# Proteome of human lung epithelial cells carrying BromoTag-tagged PPM1H, treated with an inactive control compound for 4 hours [1-283 of 8503]

Human lung epithelial cells were engineered so that the Rab phosphatase PPM1H carries a BromoTag, a mutated bromodomain that a matching bump-and-hole PROTAC can recruit to an E3 ligase for degradation. PPM1H removes phosphate from Rab GTPases that are phosphorylated by the Parkinson's disease kinase LRRK2. These cells received the cis stereoisomer of the degrader, which binds the tag but cannot engage the ligase, and serve as the baseline whole-cell proteome.

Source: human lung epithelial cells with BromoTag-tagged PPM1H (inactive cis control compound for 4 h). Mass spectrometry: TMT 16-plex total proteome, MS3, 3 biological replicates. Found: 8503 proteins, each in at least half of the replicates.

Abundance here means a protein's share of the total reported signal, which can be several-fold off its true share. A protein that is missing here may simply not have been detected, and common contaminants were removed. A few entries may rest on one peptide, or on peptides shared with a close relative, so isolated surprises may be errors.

gene	protein_name	abundance (%)
KRT7	Keratin, type II cytoskeletal 7	1.9
KRT18	Keratin, type I cytoskeletal 18	1.3
ACTB	Actin, cytoplasmic 1	1.2
KRT8	Keratin, type II cytoskeletal 8	1.1
ALDH1A1	Aldehyde dehydrogenase 1A1	1
AKR1B10	Aldo-keto reductase family 1 member B10	0.9
H3C15	Histone H3.2	0.83
H2BC12	Histone H2B type 1-K	0.74
EEF1A1	Elongation factor 1-alpha 1	0.73
H4C1	Histone H4	0.73
GAPDH	Glyceraldehyde-3-phosphate dehydrogenase	0.71
G6PD	Glucose-6-phosphate 1-dehydrogenase	0.68
TUBA1C	Tubulin alpha-1C chain	0.64
AKR1C2	Aldo-keto reductase family 1 member C2	0.62
PKM	Pyruvate kinase PKM	0.59
HSP90AA1	Heat shock protein HSP 90-alpha	0.59
ALDOA	Fructose-bisphosphate aldolase A	0.56
LDHA	L-lactate dehydrogenase A chain	0.55
PRDX1	Peroxiredoxin-1	0.52
MSN	Moesin	0.48
ENO1	Alpha-enolase	0.47
ANXA2	Annexin A2	0.47
ANXA1	Annexin A1	0.47
PPIA	Peptidyl-prolyl cis-trans isomerase A	0.46
TUBB4B	Tubulin beta-4B chain	0.45
AKR1C3	Aldo-keto reductase family 1 member C3	0.45
LDHB	L-lactate dehydrogenase B chain	0.44
HSPA8	Heat shock cognate 71 kDa protein	0.43
NQO1	NAD(P)H dehydrogenase [quinone] 1	0.43
AGR2	Anterior gradient protein 2 homolog	0.43
H1-2	Histone H1.2	0.41
TPI1	Triosephosphate isomerase	0.41
TKT	Transketolase	0.4
H2AZ1	Histone H2A.Z	0.4
HNRNPA2B1	Heterogeneous nuclear ribonucleoproteins A2/B1	0.39
NME2	Nucleoside diphosphate kinase B	0.38
PGK1	Phosphoglycerate kinase 1	0.38
H2AX	Histone H2AX	0.38
HSP90AB1	Heat shock protein HSP 90-beta	0.38
HSPD1	60 kDa heat shock protein, mitochondrial	0.37
NCL	Nucleolin	0.35
SLC25A5	ADP/ATP translocase 2	0.35
YWHAE	14-3-3 protein epsilon	0.34
CFL1	Cofilin-1	0.34
TPM4	Tropomyosin alpha-4 chain	0.34
PFN1	Profilin-1	0.32
ALDH3A1	Aldehyde dehydrogenase, dimeric NADP-preferring	0.32
RPS27A	Ubiquitin-ribosomal protein eS31 fusion protein	0.32
NPM1	Nucleophosmin	0.31
TUBA4A	Tubulin alpha-4A chain	0.3
TUBB	Tubulin beta chain	0.3
AKR1C1	Aldo-keto reductase family 1 member C1	0.3
GSTP1	Glutathione S-transferase P	0.28
UGDH	UDP-glucose 6-dehydrogenase	0.27
PGD	6-phosphogluconate dehydrogenase, decarboxylating	0.26
HNRNPA1	Heterogeneous nuclear ribonucleoprotein A1	0.26
RPS13	Small ribosomal subunit protein uS15	0.25
ACTC1	Actin, alpha cardiac muscle 1	0.25
ACTN4	Alpha-actinin-4	0.24
EEF2	Elongation factor 2	0.24
S100A6	Protein S100-A6	0.24
ATP5F1A	ATP synthase F(1) complex subunit alpha, mitochondrial	0.24
RPL8	Large ribosomal subunit protein uL2	0.24
RPS9	Small ribosomal subunit protein uS4	0.24
EIF5A	Eukaryotic translation initiation factor 5A-1	0.24
GPI	Glucose-6-phosphate isomerase	0.23
HSP90B1	Endoplasmin	0.22
CALM1	Calmodulin-1	0.22
H2AC21	Histone H2A type 2-B	0.22
LMNA	Prelamin-A/C	0.22
PRDX6	Peroxiredoxin-6	0.21
PGAM1	Phosphoglycerate mutase 1	0.2
SAP130	Histone deacetylase complex subunit SAP130	0.2
RPL15	Large ribosomal subunit protein eL15	0.2
RAN	GTP-binding nuclear protein Ran	0.2
RPS18	Small ribosomal subunit protein uS13	0.2
HSPA9	Stress-70 protein, mitochondrial	0.19
AKR1B1	Aldo-keto reductase family 1 member B1	0.19
RPL10A	Large ribosomal subunit protein uL1	0.19
RPL26	Large ribosomal subunit protein uL24	0.19
P4HB	Protein disulfide-isomerase	0.19
SFPQ	Splicing factor, proline- and glutamine-rich	0.19
HSPA1A	Heat shock 70 kDa protein 1A	0.19
RPS8	Small ribosomal subunit protein eS8	0.18
HNRNPH1	Heterogeneous nuclear ribonucleoprotein H	0.18
FLNA	Filamin-A	0.18
RPL7	Large ribosomal subunit protein uL30	0.18
RPS3A	Small ribosomal subunit protein eS1	0.18
PCNA	Proliferating cell nuclear antigen	0.18
RPL3	Large ribosomal subunit protein uL3	0.18
H2BC26	Histone H2B type 3-B	0.18
RPS3	Small ribosomal subunit protein uS3	0.17
PPIB	Peptidyl-prolyl cis-trans isomerase B	0.17
S100A4	Protein S100-A4	0.17
TGM2	Protein-glutamine gamma-glutamyltransferase 2	0.17
RPS28	Small ribosomal subunit protein eS28	0.17
RBMX	RNA-binding motif protein, X chromosome	0.16
YWHAZ	14-3-3 protein zeta/delta	0.16
EIF4A1	Eukaryotic initiation factor 4A-I	0.16
RPS16	Small ribosomal subunit protein uS9	0.16
PTMA	Prothymosin alpha	0.15
RPL4	Large ribosomal subunit protein uL4	0.15
RAB1A	Ras-related protein Rab-1A	0.15
SLC3A2	Amino acid transporter heavy chain SLC3A2	0.15
EZR	Ezrin	0.15
FUS	RNA-binding protein FUS	0.15
PCBP1	Poly(rC)-binding protein 1	0.15
RPL28	Large ribosomal subunit protein eL28	0.15
RPL27	Large ribosomal subunit protein eL27	0.15
RPS5	Small ribosomal subunit protein uS7	0.15
EEF1G	Elongation factor 1-gamma	0.15
MDN1	Midasin	0.15
HNRNPC	Heterogeneous nuclear ribonucleoproteins C1/C2	0.15
CYCS	Cytochrome c	0.15
STIP1	Stress-induced-phosphoprotein 1	0.15
RPL31	Large ribosomal subunit protein eL31	0.15
RACK1	Small ribosomal subunit protein RACK1	0.14
RPL17	Large ribosomal subunit protein uL22	0.14
HSPA5	Endoplasmic reticulum chaperone BiP	0.14
ANXA4	Annexin A4	0.14
HNRNPU	Heterogeneous nuclear ribonucleoprotein U	0.14
RPL5	Large ribosomal subunit protein uL18	0.14
CLIC1	Chloride intracellular channel protein 1	0.14
PHGDH	D-3-phosphoglycerate dehydrogenase	0.14
RPS25	Small ribosomal subunit protein eS25	0.14
RPSA	Small ribosomal subunit protein uS2	0.14
VDAC1	Non-selective voltage-gated ion channel VDAC1	0.14
RPL23A	Large ribosomal subunit protein uL23	0.14
TALDO1	Transaldolase	0.14
RPS19	Small ribosomal subunit protein eS19	0.14
TXN	Thioredoxin	0.14
EEF1D	Elongation factor 1-delta	0.14
ANXA5	Annexin A5	0.14
UCHL1	Ubiquitin carboxyl-terminal hydrolase isozyme L1	0.14
MYH9	Myosin-9	0.13
CALR	Calreticulin	0.13
RPL6	Large ribosomal subunit protein eL6	0.13
CANX	Calnexin	0.13
RPS12	Small ribosomal subunit protein eS12	0.13
AHNAK	Neuroblast differentiation-associated protein AHNAK	0.13
TAGLN2	Transgelin-2	0.13
ATP5F1B	ATP synthase F(1) complex subunit beta, mitochondrial	0.13
DDX39B	Spliceosome RNA helicase DDX39B	0.13
RPL13	Large ribosomal subunit protein eL13	0.13
RPS4X	Small ribosomal subunit protein eS4, X isoform	0.13
RPS2	Small ribosomal subunit protein uS5	0.13
ANP32A	Acidic leucine-rich nuclear phosphoprotein 32 family member A	0.13
RPL18	Large ribosomal subunit protein eL18	0.12
VCP	Transitional endoplasmic reticulum ATPase	0.12
IDH1	Isocitrate dehydrogenase [NADP] cytoplasmic	0.12
COPB1	Coatomer subunit beta	0.12
BLVRB	Flavin reductase (NADPH)	0.12
HNRNPD	Heterogeneous nuclear ribonucleoprotein D0	0.12
PRDX5	Peroxiredoxin-5, mitochondrial	0.12
PLEC	Plectin	0.12
BASP1	Brain acid soluble protein 1	0.12
SUMO2	Small ubiquitin-related modifier 2	0.12
VDAC2	Non-selective voltage-gated ion channel VDAC2	0.12
RPL13A	Large ribosomal subunit protein uL13	0.12
NME1	Nucleoside diphosphate kinase A	0.12
RPL29	Large ribosomal subunit protein eL29	0.12
RPS6	Small ribosomal subunit protein eS6	0.12
ACLY	ATP-citrate synthase	0.12
EPHX1	Epoxide hydrolase 1	0.12
RPL14	Large ribosomal subunit protein eL14	0.12
RPL23	Large ribosomal subunit protein uL14	0.12
UQCRC1	Cytochrome b-c1 complex subunit 1, mitochondrial	0.12
CCT3	T-complex protein 1 subunit gamma	0.12
PA2G4	Proliferation-associated protein 2G4	0.11
FAM83D	Protein FAM83D	0.11
PDIA3	Protein disulfide-isomerase A3	0.11
RPL35A	Large ribosomal subunit protein eL33	0.11
PARK7	Parkinson disease protein 7	0.11
RPL19	Large ribosomal subunit protein eL19	0.11
RPL12	Large ribosomal subunit protein uL11	0.11
ARHGDIA	Rho GDP-dissociation inhibitor 1	0.11
MDH2	Malate dehydrogenase, mitochondrial	0.11
LGALS1	Galectin-1	0.11
EEF1B2	Elongation factor 1-beta	0.11
RPS14	Small ribosomal subunit protein uS11	0.11
KYNU	Kynureninase	0.11
AHCY	Adenosylhomocysteinase	0.11
TUFM	Elongation factor Tu, mitochondrial	0.11
DSTN	Destrin	0.11
CCT8	T-complex protein 1 subunit theta	0.11
FLNB	Filamin-B	0.1
XRCC6	X-ray repair cross-complementing protein 6	0.1
HNRNPK	Heterogeneous nuclear ribonucleoprotein K	0.1
PRDX3	Thioredoxin-dependent peroxide reductase, mitochondrial	0.1
PTBP1	Polypyrimidine tract-binding protein 1	0.1
RPLP0	Large ribosomal subunit protein uL10	0.1
S100A11	Protein S100-A11	0.1
LASP1	LIM and SH3 domain protein 1	0.1
RPS15A	Small ribosomal subunit protein uS8	0.1
NNMT	Nicotinamide N-methyltransferase	0.1
ATP2A2	Sarcoplasmic/endoplasmic reticulum calcium ATPase 2	0.098
TXNRD1	Thioredoxin reductase 1, cytoplasmic	0.098
PLD3	5'-3' exonuclease PLD3	0.097
DDX5	Probable ATP-dependent RNA helicase DDX5	0.097
SLC25A3	Solute carrier family 25 member 3	0.097
HNRNPA3	Heterogeneous nuclear ribonucleoprotein A3	0.097
RPL34	Large ribosomal subunit protein eL34	0.097
RPL36	Large ribosomal subunit protein eL36	0.095
RPS23	Small ribosomal subunit protein uS12	0.095
CS	Citrate synthase, mitochondrial	0.095
RPL27A	Large ribosomal subunit protein uL15	0.095
RPL32	Large ribosomal subunit protein eL32	0.093
RPL10	Large ribosomal subunit protein uL16	0.092
C1QBP	Complement component 1 Q subcomponent-binding protein, mitochondrial	0.092
RPL9	Large ribosomal subunit protein uL6	0.092
SOD1	Superoxide dismutase [Cu-Zn]	0.092
SRSF3	Serine/arginine-rich splicing factor 3	0.091
RPL11	Large ribosomal subunit protein uL5	0.091
RPS21	Small ribosomal subunit protein eS21	0.09
MYL6	Myosin light polypeptide 6	0.09
CCT4	T-complex protein 1 subunit delta	0.09
RPL30	Large ribosomal subunit protein eL30	0.089
H2BC14	Histone H2B type 1-M	0.088
TPT1	Translationally-controlled tumor protein	0.088
PHB2	Prohibitin-2	0.087
CCT6A	T-complex protein 1 subunit zeta	0.086
UQCRFS1	Cytochrome b-c1 complex subunit Rieske, mitochondrial	0.086
RPS7	Small ribosomal subunit protein eS7	0.085
SET	Protein SET	0.085
HMGB1	High mobility group protein B1	0.084
ETFA	Electron transfer flavoprotein subunit alpha, mitochondrial	0.084
RPS20	Small ribosomal subunit protein uS10	0.084
PABPC1	Polyadenylate-binding protein 1	0.083
SNRPB	Small nuclear ribonucleoprotein-associated proteins B and B'	0.083
S100A10	Protein S100-A10	0.083
MACROH2A1	Core histone macro-H2A.1	0.083
ALDH2	Aldehyde dehydrogenase, mitochondrial	0.083
PCBP2	Poly(rC)-binding protein 2	0.083
H2BC20P	Putative histone H2B type 2-C	0.082
YWHAG	14-3-3 protein gamma	0.08
RPLP2	Large ribosomal subunit protein P2	0.079
UBA1	Ubiquitin-like modifier-activating enzyme 1	0.079
HSPB1	Heat shock protein beta-1	0.079
MGST1	Microsomal glutathione S-transferase 1	0.078
ARF3	ADP-ribosylation factor 3	0.078
CAPNS1	Calpain small subunit 1	0.078
CLTC	Clathrin heavy chain 1	0.078
ATP5F1C	ATP synthase F(1) complex subunit gamma, mitochondrial	0.076
CCT2	T-complex protein 1 subunit beta	0.076
HINT1	Adenosine 5'-monophosphoramidase HINT1	0.074
FKBP4	Peptidyl-prolyl cis-trans isomerase FKBP4	0.074
HNRNPR	Heterogeneous nuclear ribonucleoprotein R	0.073
FASN	Fatty acid synthase	0.073
PDIA6	Protein disulfide-isomerase A6	0.073
CCT5	T-complex protein 1 subunit epsilon	0.072
RAB11B	Ras-related protein Rab-11B	0.072
HNRNPH3	Heterogeneous nuclear ribonucleoprotein H3	0.072
ASNS	Asparagine synthetase [glutamine-hydrolyzing]	0.072
CPLX2	Complexin-2	0.071
PTGES3	Prostaglandin E synthase 3	0.071
ECI1	Enoyl-CoA delta isomerase 1, mitochondrial	0.071
HNRNPAB	Heterogeneous nuclear ribonucleoprotein A/B	0.071
HSPE1	10 kDa heat shock protein, mitochondrial	0.07
LRRC59	Leucine-rich repeat-containing protein 59	0.07
EIF4B	Eukaryotic translation initiation factor 4B	0.07
KPNB1	Importin subunit beta-1	0.07
ETFB	Electron transfer flavoprotein subunit beta	0.07
MDH1	Malate dehydrogenase, cytoplasmic	0.069
RPS11	Small ribosomal subunit protein uS17	0.069
NAP1L1	Nucleosome assembly protein 1-like 1	0.069
GOT2	Aspartate aminotransferase, mitochondrial	0.069
CLTA	Clathrin light chain A	0.068
MT-CO2	Cytochrome c oxidase subunit 2	0.068
PRKCSH	Glucosidase 2 subunit beta	0.068
SRSF1	Serine/arginine-rich splicing factor 1	0.068
HNRNPM	Heterogeneous nuclear ribonucleoprotein M	0.067
YBX1	Y-box-binding protein 1	0.067
XRCC5	X-ray repair cross-complementing protein 5	0.067
FABP5	Fatty acid-binding protein 5	0.067
NONO	Non-POU domain-containing octamer-binding protein	0.067
RPL36A	Large ribosomal subunit protein eL42	0.066
HNRNPCL3	Heterogeneous nuclear ribonucleoprotein C-like 3	0.066
CLUH	Clustered mitochondria protein homolog	0.066
DHX9	ATP-dependent RNA helicase A	0.066
RPL22	Large ribosomal subunit protein eL22	0.066
YWHAQ	14-3-3 protein theta	0.065
CD44	CD44 antigen	0.065
GANAB	Neutral alpha-glucosidase AB	0.065

Besides keratins 7, 8 and 18, actin, histones and glycolytic enzymes, the top ranks hold several detoxification enzymes controlled by the NRF2 pathway, such as AKR1B10, AKR1C2, AKR1C3, NQO1, G6PD and ALDH3A1. Their high abundance is typical of lung cancer-derived epithelial lines with an active NRF2 response.